Title: Pea15 (Astrocytic phosphoprotein PEA-15), Mus musculus (entries 1 to 175 of 351)

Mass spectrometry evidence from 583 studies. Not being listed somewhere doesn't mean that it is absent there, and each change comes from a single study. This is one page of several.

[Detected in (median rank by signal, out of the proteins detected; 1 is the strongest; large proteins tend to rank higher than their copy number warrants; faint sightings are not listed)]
- dentate gyrus granule cell layer; no. 91 of 3700 (1 study)
- cultured hippocampal neurons; no. 120 of 4400 (1 study)
- cortico-hippocampal neurons; no. 160 of 3800 (1 study)
- hippocampal CA pyramidal cell layer; no. 160 of 3800 (1 study)
- peripheral nerve; no. 170 of 2900 (1 study)
- renal proximal tubule cells; no. 160 of 2000 (1 study)
- cortical cultures (Mus musculus with Human alphaherpesvirus 1); no. 240 of 4100 (1 study)
- glomeruli; no. 380 of 9700 (1 study)
- sciatic nerve; no. 300 of 5500 (6 studies, 190 to 740)
- granulosa cells; no. 270 of 3200 (1 study)
- gonadal adipose tissue; no. 380 of 6400 (1 study)
- calvarial osteoblasts; no. 340 of 4800 (1 study)
- cortical cultures; no. 270 of 2700 (2 studies, 180 to 360)
- neural retina; no. 430 of 6200 (2 studies, 430 to 440)
- midbrain; no. 400 of 5100 (1 study)
- astrocytes; no. 480 of 6800 (2 studies, 440 to 520)
- hippocampal slice culture; no. 260 of 1800 (1 study)
- hippocampal neurons; no. 550 of 7300 (2 studies, 290 to 810)
- pericytes; no. 470 of 5000 (1 study)
- AML12 cells; no. 430 of 4100 (3 studies, 410 to 1300)
- cortex; no. 390 of 3400 (4 studies, 160 to 450)
- inhibitory forebrain neurons; no. 440 of 3800 (1 study)
- iKras PDAC cells; no. 520 of 5100 (1 study)
- striatum; no. 520 of 4900 (10 studies, middle half 400 to 830)
- embryonic cerebral cortex; no. 590 of 6200 (2 studies, 330 to 850)
- hypothalamus; no. 480 of 3900 (9 studies, middle half 420 to 580)
- suprachiasmatic nucleus; no. 300 of 1500 (1 study)
- cortical astrocytes; no. 500 of 3900 (2 studies, 170 to 820)
- hippocampus; no. 510 of 4100 (44 studies, middle half 360 to 690)
- lens fiber cells; no. 390 of 2300 (1 study)
- small cell lung cancer cells; no. 610 of 5700 (1 study)
- brain; no. 570 of 4700 (44 studies, middle half 380 to 900)
- microglia; no. 650 of 6000 (9 studies, middle half 510 to 710)
- forebrain; no. 580 of 4700 (2 studies, 220 to 940)
- bEnd.3 cells; no. 630 of 5300 (2 studies, 570 to 690)
- gonadal white adipocytes; no. 760 of 7600 (1 study)
- large intestine; no. 760 of 7300 (1 study)
- ventral mesencephalon; no. 360 of 1500 (1 study)
- cortical GFP-negative cells; no. 580 of 3900 (2 studies, 480 to 680)
- medial forebrain bundle; no. 360 of 1500 (1 study)
- macrophages; no. 710 of 5500 (2 studies, 360 to 1100)
- cardiac endothelial cells; no. 450 of 2100 (1 study)
- thalamus; no. 710 of 5200 (2 studies, 460 to 970)
- frontal cortex; no. 660 of 4200 (3 studies, 100 to 1200)
- cerebral cortex; no. 680 of 4500 (15 studies, middle half 440 to 1100)
- cerebellum; no. 600 of 3500 (12 studies, middle half 400 to 860)
- Hepa 1-6 cells; no. 910 of 7800 (1 study)
- nucleus accumbens; no. 430 of 1700 (4 studies, 200 to 520)
- Renca cells; no. 320 of 920 (1 study)
- brain endothelial cells; no. 690 of 4300 (5 studies, 440 to 1100)
- lens; no. 590 of 3100 (2 studies, 470 to 710)
- spinal cord; no. 620 of 3300 (6 studies, 210 to 1300)
- corpus callosum; no. 780 of 5100 (2 studies, 330 to 1200)
- olfactory bulb; no. 660 of 3600 (3 studies, 320 to 1500)
- motor cortex; no. 500 of 2100 (1 study)
- cortical neurons; no. 830 of 5500 (7 studies, 190 to 3000)
- caudate putamen; no. 440 of 1500 (1 study)
- medial prefrontal cortex; no. 570 of 2400 (1 study)
- alveolar macrophages; no. 770 of 4000 (1 study)
- primary neurons; no. 870 of 5000 (2 studies, 470 to 1300)
- retina; no. 750 of 3800 (14 studies, middle half 380 to 890)
- bone marrow-derived macrophages (Mus musculus with Mycobacterium avium); no. 570 of 2100 (1 study)
- spinal cord neural stem cells; no. 910 of 5400 (1 study)
- circle of Willis; no. 790 of 4000 (1 study)
- dorsal root ganglion macrophages; no. 540 of 1900 (1 study)
- kidney glomerulus; no. 1200 of 8800 (1 study)
- C2C12 myoblasts; no. 540 of 1700 (1 study)
- testis; no. 1100 of 6600 (6 studies, 550 to 3200)
- skin fibroblasts; no. 990 of 5400 (1 study)
- liver sinusoidal endothelial cells; no. 1100 of 6500 (1 study)
- lung adenocarcinoma cells; no. 1000 of 5500 (1 study)
- dorsal root ganglion; no. 1200 of 7900 (3 studies, 1100 to 1300)
- brainstem; no. 980 of 5000 (2 studies, 720 to 1200)
- neural progenitor cells; no. 680 of 2400 (3 studies, 210 to 2200)
- intestinal dendritic cells; no. 340 of 580 (1 study)
- neocortex; no. 1000 of 5100 (1 study)
- podocytes; no. 1200 of 7400 (1 study)
- fetal liver HSPCs; no. 900 of 3800 (1 study)
- prefrontal cortex; no. 1100 of 5600 (4 studies, 610 to 2100)
- forepaw; no. 880 of 3500 (1 study)
- neural stem cells; no. 890 of 3600 (4 studies, 350 to 1600)
- mixed forebrain culture; no. 860 of 3300 (1 study)
- lung; no. 1200 of 5700 (19 studies, middle half 650 to 1700)
- splenic red pulp macrophages; no. 1200 of 6400 (1 study)
- cultured microglia; no. 1300 of 7000 (1 study)
- GT1-7 cells; no. 940 of 3700 (1 study)
- C2C12 myotubes; no. 970 of 3700 (4 studies, 250 to 2700)
- spinal cord stem cell cultures; no. 1100 of 4900 (1 study)
- diaphragm; no. 1300 of 6100 (1 study)
- small mesenteric artery; no. 550 of 1100 (1 study)
- aorta; no. 1000 of 3600 (5 studies, 750 to 2200)
- ventral tegmental area; no. 960 of 3200 (1 study)
- immortalized bone marrow-derived macrophages; no. 1100 of 4400 (5 studies, 790 to 2800)
- cerebrospinal fluid; no. 800 of 2200 (3 studies, 600 to 900)
- MutuDC cells; no. 1400 of 6400 (1 study)
- pancreatic ductal adenocarcinoma xenograft (Homo sapiens with Mus musculus); no. 910 of 2800 (1 study)
- neuroblastoma tumor; no. 1600 of 8200 (2 studies, 1000 to 2100)
- epididymal white adipose tissue; no. 1300 of 5500 (4 studies, 780 to 1700)
- middle cerebral artery; no. 580 of 1100 (1 study)
- posterior presomitic mesoderm; no. 1500 of 7400 (1 study)
- Hoxb8-derived macrophages; no. 1300 of 5100 (2 studies, 1200 to 1400)
- pancreatic islets; no. 1400 of 5900 (5 studies, 670 to 5500)
- anterior presomitic mesoderm; no. 1600 of 7500 (1 study)
- pancreatic cancer cells; no. 1600 of 7100 (1 study)
- spleen; no. 1600 of 7000 (10 studies, middle half 1400 to 1800)
- embryo head; no. 1600 of 7400 (1 study)
- tear fluid; no. 690 of 1300 (2 studies, 610 to 770)
- Purkinje cells; no. 990 of 2600 (1 study)
- glomerulus; no. 1400 of 5100 (4 studies, 630 to 2000)
- blood plasma; no. 850 of 1900 (2 studies, 810 to 890)
- somites; no. 1700 of 7500 (1 study)
- spermatogonia; no. 1700 of 7300 (1 study)
- dentate gyrus; no. 1200 of 3800 (2 studies, 1000 to 1400)
- mast cells; no. 1600 of 6600 (1 study)
- intestine; no. 1800 of 7800 (2 studies, 1300 to 2300)
- natural killer cells; no. 1400 of 4600 (2 studies, 820 to 1900)
- spinal cord macrophages; no. 1900 of 8400 (1 study)
- pancreatic epithelial cells; no. 1500 of 5400 (1 study)
- stomach; no. 1800 of 7700 (3 studies, 930 to 2800)
- cecum; no. 1300 of 4200 (1 study)
- peritoneal macrophages; no. 1700 of 6800 (1 study)
- skin; no. 1100 of 2700 (3 studies, 1000 to 2600)
- flexor digitorum brevis muscle; no. 870 of 1700 (1 study)
- bone marrow-derived macrophages; no. 1300 of 3600 (11 studies, middle half 840 to 1400)
- gonadal white adipose tissue; no. 720 of 1000 (1 study)
- right ventricle; no. 1500 of 4800 (4 studies, 1300 to 2000)
- small intestine; no. 1700 of 6000 (2 studies, 1100 to 2400)
- forebrain excitatory neurons; no. 1500 of 4700 (1 study)
- cardiac outflow tract; no. 1800 of 6200 (1 study)
- preosteoclasts; no. 1700 of 5600 (1 study)
- LM3 cells; no. 1700 of 5800 (1 study)
- muscle; no. 1300 of 3500 (1 study)
- right atrium; no. 1700 of 5500 (1 study)
- thymus; no. 2100 of 7900 (2 studies, 2000 to 2100)
- retinal progenitor cells; no. 1600 of 4700 (1 study)
- embryonic fibroblasts; no. 1900 of 6400 (22 studies, middle half 1200 to 2600)
- spleen T cells; no. 1400 of 3300 (1 study)
- mammary tumor cells; no. 1300 of 2800 (2 studies, 850 to 1700)
- fibroblasts; no. 1900 of 6400 (2 studies, 1900 to 2000)
- left atrium; no. 1800 of 5500 (1 study)
- heart; no. 1600 of 4200 (23 studies, middle half 1300 to 2000)
- abscess interface (Mus musculus with Staphylococcus aureus); no. 1100 of 2200 (1 study)
- colon; no. 1900 of 6100 (6 studies, 1200 to 2900)
- subcutaneous white adipose tissue; no. 1900 of 6100 (3 studies, 400 to 3100)
- heart left ventricle; no. 1500 of 3500 (2 studies, 1000 to 1900)
- brown adipose tissue; no. 1800 of 5300 (6 studies, 1600 to 3300)
- aortic arch; no. 1100 of 1900 (2 studies, 900 to 1300)
- kidney medullary cells; no. 1600 of 4200 (1 study)
- liver endothelial cells; no. 1600 of 4100 (1 study)
- primary myoblasts; no. 1800 of 5000 (2 studies, 910 to 2700)
- NIH-3T3 cells; no. 1700 of 4300 (7 studies, 540 to 2400)
- NCU10K cells; no. 1600 of 3600 (1 study)
- heart infarct border zone; no. 1400 of 2900 (1 study)
- muscle stem cells; no. 2000 of 5900 (2 studies, 880 to 3200)
- lung fibroblasts; no. 2300 of 7100 (1 study)
- BV-2 cells; no. 2100 of 6100 (4 studies, 1000 to 3500)
- cortical neurons (Mus musculus with West Nile virus); no. 1900 of 4800 (1 study)
- back skin; no. 1600 of 3600 (1 study)
- IMG microglial cells; no. 2400 of 7700 (2 studies, 2100 to 2700)
- left ventricle; no. 1900 of 4800 (5 studies, 1300 to 2700)
- saliva; no. 1400 of 2700 (1 study)
- KPK cells; no. 1700 of 3700 (1 study)
- MEF cells; no. 2000 of 5100 (1 study)
- tenocytes; no. 2200 of 6200 (1 study)
- soleus muscle; no. 1500 of 2700 (5 studies, 810 to 2300)
- ovary; no. 2300 of 6900 (2 studies, 2000 to 2700)
- kidney; no. 2200 of 5900 (16 studies, middle half 1700 to 2600)
- lung tumor; no. 2000 of 5000 (2 studies, 1700 to 2300)
- CD4+ T cells; no. 2300 of 6600 (6 studies, 1800 to 4500)
- muscle satellite cells; no. 1500 of 2700 (1 study)
- hepatoma cells; no. 2700 of 8600 (1 study)
- reprogrammed hepatocytes; no. 1800 of 3800 (1 study)
- RIL-175 cells; no. 1300 of 1900 (1 study)
- synovial fluid; no. 1300 of 2000 (1 study)
- rectus femoris muscle; no. 1500 of 2700 (1 study)